**Neurospora crassa prt-1 Eukaryotic translation initiation factor 3 subunit B**

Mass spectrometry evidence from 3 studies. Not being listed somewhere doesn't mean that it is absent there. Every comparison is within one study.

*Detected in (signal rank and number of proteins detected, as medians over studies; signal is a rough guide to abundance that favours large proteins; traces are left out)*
  conidia  rank 42 of 3600 (1 study)
  mycelium  rank 91 of 3600 (1 study)
  cultured cells  rank 200 of 3200 (2 studies, 94 to 310)